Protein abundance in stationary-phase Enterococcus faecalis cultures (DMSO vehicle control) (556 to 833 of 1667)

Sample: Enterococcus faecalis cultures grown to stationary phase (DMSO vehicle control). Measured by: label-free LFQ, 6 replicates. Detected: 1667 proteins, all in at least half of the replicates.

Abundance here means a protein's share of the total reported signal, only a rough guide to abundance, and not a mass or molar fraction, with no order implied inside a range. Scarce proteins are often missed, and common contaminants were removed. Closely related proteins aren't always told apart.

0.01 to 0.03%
{"Symbol": "addA", "Accession": "Q836J8", "Protein name": "ATP-dependent helicase/nuclease subunit A"}
{"Symbol": "alr", "Accession": "Q837J0", "Protein name": "Alanine racemase"}
{"Symbol": "aroE", "Accession": "H7C6W0", "Protein name": "Shikimate dehydrogenase (NADP(+))"}
{"Symbol": "asd", "Accession": "Q836D2", "Protein name": "Aspartate-semialdehyde dehydrogenase"}
{"Symbol": "aspB", "Accession": "Q831X3", "Protein name": "Aminotransferase"}
{"Symbol": "bkdC", "Accession": "Q834J2", "Protein name": "Dihydrolipoamide acetyltransferase component of pyruvate dehydrogenase complex"}
{"Symbol": "citF", "Accession": "Q82YW3", "Protein name": "Citrate lyase alpha chain"}
{"Symbol": "cscK", "Accession": "Q836D6", "Protein name": "Fructokinase"}
{"Symbol": "dapB", "Accession": "Q834S6", "Protein name": "4-hydroxy-tetrahydrodipicolinate reductase"}
{"Symbol": "dapH", "Accession": "Q836H8", "Protein name": "2,3,4,5-tetrahydropyridine-2,6-dicarboxylate N-acetyltransferase"}
{"Symbol": "dnaA", "Accession": "Q839Z5", "Protein name": "Chromosomal replication initiator protein DnaA"}
{"Symbol": "eep", "Accession": "Q9RPP2", "Protein name": "Probable protease eep"}
{"Symbol": "EF_0018", "Accession": "Q839Y1", "Protein name": "Sigma-54 interaction domain protein"}
{"Symbol": "EF_0077", "Accession": "Q839S9", "Protein name": "Alkaline shock response membrane anchor protein AmaP"}
{"Symbol": "EF_0090", "Accession": "Q839R8", "Protein name": "Diacylglycerol kinase catalytic domain protein"}
{"Symbol": "EF_0107", "Accession": "Q820V7", "Protein name": "Transcriptional regulator, Crp/Fnr family"}
{"Symbol": "EF_0164", "Accession": "Q839K1", "Protein name": "Lipoprotein, putative"}
{"Symbol": "EF_0196", "Accession": "Q839H3", "Protein name": "Site-specific recombinase, resolvase family"}
{"Symbol": "EF_0241", "Accession": "P59631", "Protein name": "UPF0145 protein EF_0241"}
{"Symbol": "EF_0365", "Accession": "Q838S0", "Protein name": "Acyl-ACP thioesterase"}
{"Symbol": "EF_0394", "Accession": "H7C6X6", "Protein name": "Secreted antigen, putative"}
{"Symbol": "EF_0631", "Accession": "Q838D8", "Protein name": "Cardiolipin synthase"}
{"Symbol": "EF_0637", "Accession": "Q838D3", "Protein name": "Lipoprotein"}
{"Symbol": "EF_0639", "Accession": "Q838D1", "Protein name": "Low temperature requirement C protein, putative"}
{"Symbol": "EF_0667", "Accession": "Q838A5", "Protein name": "Phospholipase"}
{"Symbol": "EF_0684", "Accession": "Q837Z0", "Protein name": "Cmp-binding protein, putative"}
{"Symbol": "EF_0686", "Accession": "Q837Y8", "Protein name": "YtxH domain-containing protein"}
{"Symbol": "EF_0687", "Accession": "Q837Y7", "Protein name": "HIT family protein"}
{"Symbol": "EF_0727", "Accession": "Q837V1", "Protein name": "Diacylglycerol kinase catalytic domain protein"}
{"Symbol": "EF_0737", "Accession": "Q837U3", "Protein name": "Amidase, putative"}
{"Symbol": "EF_0766", "Accession": "Q837R5", "Protein name": "Nucleotide-binding protein EF_0766"}
{"Symbol": "EF_0790", "Accession": "Q837P4", "Protein name": "ABC transporter, ATP-binding/permease protein"}
{"Symbol": "EF_0807", "Accession": "Q837M9", "Protein name": "Pheromone binding protein, putative"}
{"Symbol": "EF_0841", "Accession": "Q837J6", "Protein name": "DNA topoisomerase (ATP-hydrolyzing)"}
{"Symbol": "EF_0877", "Accession": "Q837G5", "Protein name": "Oxidoreductase, aldo/keto reductase 2 family"}
{"Symbol": "EF_0902", "Accession": "Q837E1", "Protein name": "Phosphomevalonate kinase"}
{"Symbol": "EF_0909", "Accession": "Q837D4", "Protein name": "Peptide ABC transporter, permease protein"}
{"Symbol": "EF_0933", "Accession": "Q837B0", "Protein name": "DNA helicase"}
{"Symbol": "EF_0947", "Accession": "Q836Z6", "Protein name": "Hydrolase, haloacid dehalogenase-like family"}
{"Symbol": "EF_0953", "Accession": "Q836Z1", "Protein name": "Uncharacterized protein"}
{"Symbol": "EF_1005", "Accession": "H7C6Z1", "Protein name": "Iron-dependent repressor"}
{"Symbol": "EF_1109", "Accession": "Q836K2", "Protein name": "Iron-sulfur cluster binding protein"}
{"Symbol": "EF_1114", "Accession": "Q836J7", "Protein name": "HTH hxlR-type domain-containing protein"}
{"Symbol": "EF_1188", "Accession": "Q836C7", "Protein name": "Acid sugar phosphatase"}
{"Symbol": "EF_1250", "Accession": "Q835W9", "Protein name": "Uncharacterized protein"}
{"Symbol": "EF_1265", "Accession": "Q835V7", "Protein name": "Class I SAM-dependent rRNA methyltransferase"}
{"Symbol": "EF_1324", "Accession": "Q835Q2", "Protein name": "DUF2969 domain-containing protein"}
{"Symbol": "EF_1327", "Accession": "Q835P9", "Protein name": "BadF/BadG/BcrA/BcrD ATPase family protein"}
{"Symbol": "EF_1360", "Accession": "Q835L7", "Protein name": "Dihydroxyacetone kinase family protein"}
{"Symbol": "EF_1372", "Accession": "Q835K5", "Protein name": "CBS domain protein"}
{"Symbol": "EF_1381", "Accession": "Q835J6", "Protein name": "GTP cyclohydrolase 1 type 2 homolog"}
{"Symbol": "EF_1492", "Accession": "Q834Y5", "Protein name": "V-type ATPase, subunit F"}
{"Symbol": "EF_1495", "Accession": "Q834Y2", "Protein name": "V-type ATPase, subunit E"}
{"Symbol": "EF_1496", "Accession": "Q834Y1", "Protein name": "V-type ATPase, subunit C"}
{"Symbol": "EF_1516", "Accession": "Q834W2", "Protein name": "PTS system, IIABC components"}
{"Symbol": "EF_1553", "Accession": "Q834T0", "Protein name": "TPR domain protein"}
{"Symbol": "EF_1559", "Accession": "Q834S4", "Protein name": "Fluoroacetyl-CoA-specific thioesterase-like domain-containing protein"}
{"Symbol": "EF_1580", "Accession": "Q834Q9", "Protein name": "UPF0291 protein EF_1580"}
{"Symbol": "EF_1585", "Accession": "Q834Q5", "Protein name": "Transcriptional regulator, Fur family"}
{"Symbol": "EF_1644", "Accession": "Q834K6", "Protein name": "LacX protein, putative"}
{"Symbol": "EF_1654", "Accession": "Q834J6", "Protein name": "Ribosome biogenesis GTPase A"}
{"Symbol": "EF_1671", "Accession": "Q834I1", "Protein name": "Oxidoreductase, zinc-binding"}
{"Symbol": "EF_1689", "Accession": "Q834G4", "Protein name": "Lipopolysaccharide assembly protein A domain-containing protein"}
{"Symbol": "EF_1740", "Accession": "Q834C6", "Protein name": "Penicillin-binding protein 1B, putative"}
{"Symbol": "EF_1760", "Accession": "Q834A9", "Protein name": "Cell division protein FtsX"}
{"Symbol": "EF_1769", "Accession": "Q834A2", "Protein name": "PTS system, IIB component, putative"}
{"Symbol": "EF_1861", "Accession": "Q833S4", "Protein name": "DUF2520 domain-containing protein"}
{"Symbol": "EF_1909", "Accession": "Q833N5", "Protein name": "Uncharacterized protein"}
{"Symbol": "EF_1915", "Accession": "Q833M9", "Protein name": "Uncharacterized protein"}
{"Symbol": "EF_2042", "Accession": "Q833C2", "Protein name": "SHOCT domain-containing protein"}
{"Symbol": "EF_2051", "Accession": "Q833B3", "Protein name": "Transcriptional regulator, GntR family"}
{"Symbol": "EF_2153", "Accession": "Q832R5", "Protein name": "Putative ABC transporter ATP-binding protein EF_2153"}
{"Symbol": "EF_2165", "Accession": "Q832Q5", "Protein name": "NAD-dependent epimerase/dehydratase family protein"}
{"Symbol": "EF_2167", "Accession": "Q832Q3", "Protein name": "Glycosyl transferase, group 2 family protein"}
{"Symbol": "EF_2171", "Accession": "Q832P9", "Protein name": "Epimerase/dehydratase, putative"}
{"Symbol": "EF_2175", "Accession": "Q832P6", "Protein name": "LicD-related protein"}
{"Symbol": "EF_2203", "Accession": "Q832M2", "Protein name": "Transcriptional regulator, TetR family"}
{"Symbol": "EF_2213", "Accession": "Q832L3", "Protein name": "PTS system, IIBC components"}
{"Symbol": "EF_2291", "Accession": "Q832D9", "Protein name": "Transcriptional regulator, Cro/CI family"}
{"Symbol": "EF_2366", "Accession": "Q831X9", "Protein name": "Hydrolase"}
{"Symbol": "EF_2369", "Accession": "Q831X6", "Protein name": "Uncharacterized protein"}
{"Symbol": "EF_2370", "Accession": "Q831X5", "Protein name": "Oxidoreductase, Gfo/Idh/MocA family"}
{"Symbol": "EF_2419", "Accession": "Q831T1", "Protein name": "Putative pyruvate, phosphate dikinase regulatory protein 2"}
{"Symbol": "EF_2432", "Accession": "Q831R8", "Protein name": "Metallo-beta-lactamase superfamily protein"}
{"Symbol": "EF_2434", "Accession": "Q831R6", "Protein name": "Phosphosugar-binding transcriptional regulator, RpiR family"}
{"Symbol": "EF_2438", "Accession": "Q831R2", "Protein name": "PTS system, IIA component"}
{"Symbol": "EF_2450", "Accession": "Q831Q0", "Protein name": "PDZ domain protein"}
{"Symbol": "EF_2461", "Accession": "Q831P0", "Protein name": "Inositol monophosphatase protein family"}
{"Symbol": "EF_2490", "Accession": "Q831L4", "Protein name": "Uncharacterized protein"}
{"Symbol": "EF_2585", "Accession": "Q831C6", "Protein name": "Mur ligase family protein"}
{"Symbol": "EF_2618", "Accession": "Q830Z6", "Protein name": "Carboxylesterase, putative"}
{"Symbol": "EF_2621", "Accession": "Q830Z3", "Protein name": "Uncharacterized protein"}
{"Symbol": "EF_2622", "Accession": "Q830Z2", "Protein name": "Divergent 4Fe-4S mono-cluster domain-containing protein"}
{"Symbol": "EF_2643", "Accession": "Q830X5", "Protein name": "GTPase"}
{"Symbol": "EF_2654", "Accession": "Q830W4", "Protein name": "Alcohol dehydrogenase, zinc-containing"}
{"Symbol": "EF_2655", "Accession": "Q830W3", "Protein name": "Flavoprotein-related protein"}
{"Symbol": "EF_2665", "Accession": "Q830V4", "Protein name": "Putative tRNA (cytidine(34)-2-O)-methyltransferase"}
{"Symbol": "EF_2688", "Accession": "Q830T4", "Protein name": "Snf2 family protein"}
{"Symbol": "EF_2691", "Accession": "Q830T1", "Protein name": "1-acyl-sn-glycerol-3-phosphate acyltransferase, putative"}
{"Symbol": "EF_2793", "Accession": "Q830I9", "Protein name": "DUF805 domain-containing protein"}
{"Symbol": "EF_2850", "Accession": "Q830D7", "Protein name": "DUF2513 domain-containing protein"}
{"Symbol": "EF_2872", "Accession": "Q830B8", "Protein name": "CRM domain-containing protein"}
{"Symbol": "EF_2873", "Accession": "Q830B7", "Protein name": "CP-type G domain-containing protein"}
{"Symbol": "EF_2890", "Accession": "Q830A6", "Protein name": "Glycosyl transferase, group 1 family protein"}
{"Symbol": "EF_2911", "Accession": "Q82ZY6", "Protein name": "DNA-binding response regulator, LuxR family"}
{"Symbol": "EF_2917", "Accession": "Q82ZY0", "Protein name": "UDP-N-acetylglucosamine 2-epimerase"}
{"Symbol": "EF_2919", "Accession": "Q82ZX8", "Protein name": "ABC transporter, ATP-binding/permease protein"}
{"Symbol": "EF_2920", "Accession": "Q82ZX7", "Protein name": "ABC transporter, ATP-binding/permease protein"}
{"Symbol": "EF_2927", "Accession": "Q82ZX0", "Protein name": "Hydrolase, haloacid dehalogenase-like family"}
{"Symbol": "EF_2954", "Accession": "Q82ZU3", "Protein name": "Transcriptional regulator, Cro/CI family"}
{"Symbol": "EF_3036", "Accession": "Q82ZL7", "Protein name": "Thioredoxin family protein"}
{"Symbol": "EF_3082", "Accession": "Q82ZH5", "Protein name": "Iron compound ABC transporter, substrate-binding protein"}
{"Symbol": "EF_3086", "Accession": "Q82ZH1", "Protein name": "DUF1694 domain-containing protein"}
{"Symbol": "EF_3109", "Accession": "Q82ZF1", "Protein name": "Peptide ABC transporter, ATP-binding protein"}
{"Symbol": "EF_3129", "Accession": "H7C7B7", "Protein name": "D-alanyl-D-alanine carboxypeptidase"}
{"Symbol": "EF_3130", "Accession": "Q82ZD4", "Protein name": "Uncharacterized protein"}
{"Symbol": "EF_3149", "Accession": "Q82ZB7", "Protein name": "Cytoskeleton protein RodZ-like C-terminal domain-containing protein"}
{"Symbol": "EF_3169", "Accession": "Q82ZA0", "Protein name": "Metallophosphoesterase"}
{"Symbol": "EF_3173", "Accession": "Q82Z97", "Protein name": "Uncharacterized protein"}
{"Symbol": "EF_3207", "Accession": "Q82Z66", "Protein name": "tRNA-dihydrouridine synthase"}
{"Symbol": "EF_3209", "Accession": "Q82Z64", "Protein name": "ABC transporter, ATP-binding protein"}
{"Symbol": "EF_A0032", "Accession": "Q82YT3", "Protein name": "Lipoprotein, putative"}
{"Symbol": "EF_B0059", "Accession": "Q82YI6", "Protein name": "GmrSD restriction endonucleases N-terminal domain-containing protein"}
{"Symbol": "EF_B0065", "Accession": "Q82YI0", "Protein name": "Uncharacterized protein"}
{"Symbol": "EF_C0012", "Accession": "Q82YP7", "Protein name": "XRE family transcriptional regulator"}
{"Symbol": "EF_C0017", "Accession": "Q82YP2", "Protein name": "Uncharacterized protein"}
{"Symbol": "fabK", "Accession": "Q820T2", "Protein name": "Enoyl-(Acyl-carrier-protein) reductase II"}
{"Symbol": "folA", "Accession": "Q834R2", "Protein name": "Dihydrofolate reductase"}
{"Symbol": "glnR", "Accession": "Q832Q9", "Protein name": "Regulatory protein GlnR"}
{"Symbol": "hexB", "Accession": "Q82ZA3", "Protein name": "DNA mismatch repair protein MutL"}
{"Symbol": "hprK", "Accession": "O07664", "Protein name": "HPr kinase/phosphorylase"}
{"Symbol": "hslO", "Accession": "Q839B0", "Protein name": "33 kDa chaperonin"}
{"Symbol": "ispA", "Accession": "Q836W4", "Protein name": "Geranyltranstransferase"}
{"Symbol": "map", "Accession": "Q832M5", "Protein name": "Methionine aminopeptidase"}
{"Symbol": "mecA", "Accession": "Q830U4", "Protein name": "Adapter protein MecA"}
{"Symbol": "metN2", "Accession": "Q831K6", "Protein name": "Methionine import ATP-binding protein MetN 2"}
{"Symbol": "mfd", "Accession": "Q839B9", "Protein name": "Transcription-repair-coupling factor"}
{"Symbol": "murI", "Accession": "Q836J0", "Protein name": "Glutamate racemase"}
{"Symbol": "mutM", "Accession": "Q837G3", "Protein name": "Formamidopyrimidine-DNA glycosylase"}
{"Symbol": "nagB", "Accession": "P59687", "Protein name": "Glucosamine-6-phosphate deaminase"}
{"Symbol": "phnA", "Accession": "Q835K3", "Protein name": "PhnA protein"}
{"Symbol": "phoH", "Accession": "Q831T5", "Protein name": "PhoH-like protein"}
{"Symbol": "potA", "Accession": "Q830W6", "Protein name": "Spermidine/putrescine import ATP-binding protein PotA"}
{"Symbol": "prgA", "Accession": "H7C6Y7", "Protein name": "Surface exclusion protein PrgA"}
{"Symbol": "proA", "Accession": "Q839W3", "Protein name": "Gamma-glutamyl phosphate reductase"}
{"Symbol": "prs1", "Accession": "Q832Z5", "Protein name": "Putative ribose-phosphate pyrophosphokinase 1"}
{"Symbol": "psr", "Accession": "Q834S0", "Protein name": "Transcriptional regulator, PSR protein"}
{"Symbol": "pyrE", "Accession": "P0DH75", "Protein name": "Orotate phosphoribosyltransferase"}
{"Symbol": "recJ", "Accession": "Q834G5", "Protein name": "Single-stranded-DNA-specific exonuclease RecJ"}
{"Symbol": "repA-1", "Accession": "H7C6X8", "Protein name": "Replication-associated protein RepA"}
{"Symbol": "rho", "Accession": "Q836E4", "Protein name": "Transcription termination factor Rho"}
{"Symbol": "ribF", "Accession": "Q835S8", "Protein name": "Riboflavin biosynthesis protein"}
{"Symbol": "rimP", "Accession": "Q835V2", "Protein name": "Ribosome maturation factor RimP"}
{"Symbol": "rnc", "Accession": "Q82ZG1", "Protein name": "Ribonuclease 3"}
{"Symbol": "rpmB", "Accession": "Q82ZE4", "Protein name": "Large ribosomal subunit protein bL28"}
{"Symbol": "rpmJ", "Accession": "Q839E1", "Protein name": "Large ribosomal subunit protein bL36"}
{"Symbol": "rpoY", "Accession": "Q82ZX4", "Protein name": "DNA-directed RNA polymerase subunit epsilon"}
{"Symbol": "rsmG", "Accession": "Q82YY1", "Protein name": "Ribosomal RNA small subunit methyltransferase G"}
{"Symbol": "thrB", "Accession": "Q831T0", "Protein name": "Homoserine kinase"}
{"Symbol": "tlyA", "Accession": "Q836W3", "Protein name": "Hemolysin A"}
{"Symbol": "traB-2", "Accession": "Q82YN8", "Protein name": "Pheromone shutdown protein TraB"}
{"Symbol": "trmB", "Accession": "P59719", "Protein name": "tRNA (guanine-N(7)-)-methyltransferase"}
{"Symbol": "udk", "Accession": "Q837L2", "Protein name": "Uridine kinase"}

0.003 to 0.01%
{"Gene": "argR", "Accession": "Q836W2", "Name": "Arginine repressor"}
{"Gene": "atpC", "Accession": "Q831A6", "Name": "ATP synthase epsilon chain"}
{"Gene": "birA", "Accession": "Q82Z38", "Name": "Bifunctional ligase/repressor BirA"}
{"Gene": "cydA", "Accession": "Q833A6", "Name": "Cytochrome d ubiquinol oxidase, subunit I"}
{"Gene": "dacA", "Accession": "Q832R2", "Name": "Diadenylate cyclase"}
{"Gene": "dnaB", "Accession": "Q839Y5", "Name": "Replicative DNA helicase"}
{"Gene": "dnaI", "Accession": "Q837F9", "Name": "Primosomal protein DnaI"}
{"Gene": "dnaX", "Accession": "Q830K1", "Name": "DNA polymerase III subunit gamma/tau"}
{"Gene": "ecfA1", "Accession": "Q839D5", "Name": "Energy-coupling factor transporter ATP-binding protein EcfA1"}
{"Gene": "EF_0003", "Accession": "Q839Z3", "Name": "Uncharacterized protein"}
{"Gene": "EF_0074", "Accession": "Q820V8", "Name": "Transcriptional regulator, Crp/Fnr family"}
{"Gene": "EF_0091", "Accession": "Q839R7", "Name": "Mga helix-turn-helix domain-containing protein"}
{"Gene": "EF_0096", "Accession": "Q839R2", "Name": "YheO-like protein"}
{"Gene": "EF_0188", "Accession": "Q839H9", "Name": "Iron compound ABC transporter, substrate-binding protein"}
{"Gene": "EF_0202", "Accession": "Q839G7", "Name": "Phosphomethylpyrimidine kinase, putative"}
{"Gene": "EF_0250", "Accession": "Q839C5", "Name": "Maltose O-acetyltransferase, putative"}
{"Gene": "EF_0267", "Accession": "Q839A9", "Name": "tRNA-dihydrouridine synthase"}
{"Gene": "EF_0368", "Accession": "Q838R7", "Name": "Aspartokinase"}
{"Gene": "EF_0371", "Accession": "Q838R4", "Name": "Aminotransferase, class V"}
{"Gene": "EF_0395", "Accession": "Q838P4", "Name": "Methionine synthase, putative"}
{"Gene": "EF_0404", "Accession": "Q838N5", "Name": "Nitroreductase family protein"}
{"Gene": "EF_0417", "Accession": "Q838M6", "Name": "Efflux RND transporter periplasmic adaptor subunit"}
{"Gene": "EF_0468", "Accession": "Q838I0", "Name": "LemA family protein"}
{"Gene": "EF_0575", "Accession": "H7C6W2", "Name": "Cationic ABC transporter, ATP-binding protein"}
{"Gene": "EF_0600", "Accession": "H7C6X0", "Name": "Transcriptional regulator, TetR family"}
{"Gene": "EF_0604", "Accession": "H7C7C4", "Name": "Gls24 protein"}
{"Gene": "EF_0663", "Accession": "Q838A9", "Name": "Probable transcriptional regulatory protein EF_0663"}
{"Gene": "EF_0773", "Accession": "Q837Q9", "Name": "Uncharacterized protein"}
{"Gene": "EF_0822", "Accession": "Q837L5", "Name": "Hydrolase, haloacid dehalogenase-like family"}
{"Gene": "EF_0856", "Accession": "Q837I3", "Name": "Aldo/keto reductase family protein"}
{"Gene": "EF_0934", "Accession": "Q837A9", "Name": "Hydrolase, TatD family"}
{"Gene": "EF_0940", "Accession": "Q837A3", "Name": "Folate family ECF transporter S component"}
{"Gene": "EF_1008", "Accession": "Q836U8", "Name": "Oxidoreductase, Gfo/Idh/MocA family"}
{"Gene": "EF_1021", "Accession": "Q836T6", "Name": "N-acetyltransferase domain-containing protein"}
{"Gene": "EF_1108", "Accession": "Q836K3", "Name": "Oxidoreductase, putative"}
{"Gene": "EF_1143", "Accession": "Q836G9", "Name": "HD domain protein"}
{"Gene": "EF_1163", "Accession": "Q836F1", "Name": "L-asparaginase, putative"}
{"Gene": "EF_1206", "Accession": "Q836B0", "Name": "Malate dehydrogenase, decarboxylating"}
{"Gene": "EF_1243", "Accession": "Q835X5", "Name": "Glycosyl hydrolase, family 1"}
{"Gene": "EF_1249", "Accession": "Q835X0", "Name": "Fibronectin/fibrinogen-binding protein, putative"}
{"Gene": "EF_1260", "Accession": "Q835W2", "Name": "DNA-binding response regulator"}
{"Gene": "EF_1315", "Accession": "Q835R0", "Name": "DUF2187 domain-containing protein"}
{"Gene": "EF_1325", "Accession": "Q835Q1", "Name": "Uncharacterized protein"}
{"Gene": "EF_1357", "Accession": "Q835M0", "Name": "Transcriptional regulator, AraC family"}
{"Gene": "EF_1358", "Accession": "Q835L9", "Name": "Glycerol dehydrogenase, putative"}
{"Gene": "EF_1380", "Accession": "Q835J7", "Name": "tRNA (Adenine-N(1))-methyltransferase"}
{"Gene": "EF_1422", "Accession": "Q835F5", "Name": "Transcriptional regulator, Cro/CI family"}
{"Gene": "EF_1494", "Accession": "Q834Y3", "Name": "V-type ATPase, subunit K"}
{"Gene": "EF_1536", "Accession": "Q834U6", "Name": "Serine aminopeptidase S33 domain-containing protein"}
{"Gene": "EF_1575", "Accession": "Q834R4", "Name": "ABC transporter, ATP-binding protein"}
{"Gene": "EF_1679", "Accession": "Q834H3", "Name": "Carboxyl-terminal protease"}
{"Gene": "EF_1693", "Accession": "Q834G0", "Name": "UPF0109 protein EF_1693"}
{"Gene": "EF_1933", "Accession": "Q833L4", "Name": "Uncharacterized protein"}
{"Gene": "EF_1967", "Accession": "Q833I5", "Name": "UPF0340 protein EF_1967"}
{"Gene": "EF_2052", "Accession": "Q820U2", "Name": "Cell division protein, FtsK/SpoIIIE family"}
{"Gene": "EF_2057", "Accession": "Q833B0", "Name": "Heptaprenyl diphosphate synthase, component II, putative"}
{"Gene": "EF_2058", "Accession": "Q833A9", "Name": "Transport ATP-binding protein CydD, putative"}
{"Gene": "EF_2059", "Accession": "Q833A8", "Name": "Transport ATP-binding protein CydC, putative"}
{"Gene": "EF_2072", "Accession": "Q832Z6", "Name": "Aminotransferase, class V"}
{"Gene": "EF_2168", "Accession": "Q832Q2", "Name": "LicD1 protein, putative"}
{"Gene": "EF_2201", "Accession": "Q832M4", "Name": "Flavodoxin"}
{"Gene": "EF_2215", "Accession": "Q832L1", "Name": "Activator of Hsp90 ATPase homologue 1/2-like C-terminal domain-containing protein"}
{"Gene": "EF_2217", "Accession": "Q832K9", "Name": "Alpha-1,2-mannosidase, putative"}
{"Gene": "EF_2273", "Accession": "Q832F6", "Name": "Transcriptional regulator, GntR family"}
{"Gene": "EF_2353", "Accession": "Q831Y9", "Name": "Acetyltransferase, GNAT family"}
{"Gene": "EF_2354", "Accession": "Q831Y8", "Name": "Nucleoside 2-deoxyribosyltransferase"}
{"Gene": "EF_2373", "Accession": "Q831X2", "Name": "Cell wall elongation regulator TseB-like domain-containing protein"}
{"Gene": "EF_2392", "Accession": "Q831V5", "Name": "Cysteine desulfurase"}
{"Gene": "EF_2423", "Accession": "Q831S7", "Name": "Transcriptional regulator, ArsR family"}
{"Gene": "EF_2433", "Accession": "Q831R7", "Name": "Phosphoglycerate mutase family protein"}
{"Gene": "EF_2586", "Accession": "Q831C5", "Name": "Cobyric acid synthase, putative"}
{"Gene": "EF_2642", "Accession": "Q830X6", "Name": "Glycine betaine/L-proline ABC transporter, glycine betaine/L-proline-binding/permease protein"}
{"Gene": "EF_2706", "Accession": "Q830R6", "Name": "Uncharacterized RNA methyltransferase EF_2706"}
{"Gene": "EF_2758", "Accession": "Q830M2", "Name": "ABC transporter, ATP-binding protein"}
{"Gene": "EF_2761", "Accession": "Q830L9", "Name": "PSP1 C-terminal domain-containing protein"}
{"Gene": "EF_2870", "Accession": "Q830C0", "Name": "HD domain protein"}
{"Gene": "EF_2874", "Accession": "Q830B6", "Name": "Hydrolase, HAD subfamily IIIA"}
{"Gene": "EF_2888", "Accession": "Q830A8", "Name": "DUF1797 family protein"}
{"Gene": "EF_2899", "Accession": "Q82ZZ8", "Name": "Ferredoxin--NADP reductase"}
{"Gene": "EF_2908", "Accession": "Q82ZY9", "Name": "Glycosyl transferase, group 2 family protein"}
{"Gene": "EF_2965", "Accession": "Q82ZT2", "Name": "PTS EIIB type-2 domain-containing protein"}
{"Gene": "EF_3056", "Accession": "Q82ZJ9", "Name": "Sortase family protein"}
{"Gene": "EF_3069", "Accession": "Q82ZI7", "Name": "Formate/nitrite transporter family protein"}
{"Gene": "EF_3078", "Accession": "Q82ZH9", "Name": "UPF0637 protein EF_3078"}
{"Gene": "EF_3095", "Accession": "Q82ZG2", "Name": "Hydrolase, haloacid dehalogenase-like family"}
{"Gene": "EF_3110", "Accession": "Q82ZF0", "Name": "Peptide ABC transporter, ATP-binding protein"}
{"Gene": "EF_3174", "Accession": "Q82Z96", "Name": "NAD(P)-binding domain-containing protein"}
{"Gene": "EF_3260", "Accession": "Q82Z19", "Name": "Heptaprenyl diphosphate synthase, component II, putative"}
{"Gene": "EF_B0047", "Accession": "Q82YJ7", "Name": "Membrane protein, putative"}
{"Gene": "EF_B0049", "Accession": "Q82YJ5", "Name": "Glycosyl transferase, group 2 family protein"}
{"Gene": "fni", "Accession": "Q837E2", "Name": "Isopentenyl-diphosphate delta-isomerase"}
{"Gene": "hflX", "Accession": "Q832Q8", "Name": "GTPase HflX"}
{"Gene": "mvaD", "Accession": "Q837E0", "Name": "Mevalonate diphosphate decarboxylase"}
{"Gene": "pth", "Accession": "Q839C0", "Name": "Peptidyl-tRNA hydrolase"}
{"Gene": "purK-2", "Accession": "Q831Y3", "Name": "N5-carboxyaminoimidazole ribonucleotide synthase"}
{"Gene": "pyraA", "Accession": "Q834E1", "Name": "Carbamoyl-phosphate synthase small chain"}
{"Gene": "recX", "Accession": "Q830R7", "Name": "Regulatory protein RecX"}
{"Gene": "repA-2", "Accession": "Q82YN9", "Name": "Replication-associated protein RepA"}
{"Gene": "rexB", "Accession": "Q836J9", "Name": "ATP-dependent helicase/deoxyribonuclease subunit B"}
{"Gene": "rlmN", "Accession": "Q833B6", "Name": "Probable dual-specificity RNA methyltransferase RlmN"}
{"Gene": "rnz", "Accession": "Q834G2", "Name": "Ribonuclease Z"}
{"Gene": "rsmA", "Accession": "Q837A7", "Name": "Ribosomal RNA small subunit methyltransferase A"}
{"Gene": "rsmH", "Accession": "O07104", "Name": "Ribosomal RNA small subunit methyltransferase H"}
{"Gene": "scrB-2", "Accession": "Q82YR4", "Name": "Sucrose-6-phosphate hydrolase"}
{"Gene": "sepF", "Accession": "Q836V4", "Name": "Cell division protein SepF"}
{"Gene": "tagH", "Accession": "Q831L8", "Name": "Teichoic acids export ATP-binding protein TagH"}
{"Gene": "tagU", "Accession": "Q836A6", "Name": "Polyisoprenyl-teichoic acid--peptidoglycan teichoic acid transferase TagU"}
{"Gene": "tmk", "Accession": "Q830L6", "Name": "Thymidylate kinase"}
{"Gene": "traB-1", "Accession": "Q82YU8", "Name": "Pheromone shutdown protein TraB"}
{"Gene": "trmD", "Accession": "Q820U3", "Name": "tRNA (guanine-N(1)-)-methyltransferase"}
{"Gene": "tsaD", "Accession": "Q831N0", "Name": "tRNA N6-adenosine threonylcarbamoyltransferase"}
{"Gene": "uppS", "Accession": "Q831K9", "Name": "Isoprenyl transferase"}
{"Gene": "uvrB", "Accession": "Q837R9", "Name": "UvrABC system protein B"}
{"Gene": "uvrC", "Accession": "Q835H1", "Name": "UvrABC system protein C"}
{"Gene": "ybeY", "Accession": "Q831T7", "Name": "Endoribonuclease YbeY"}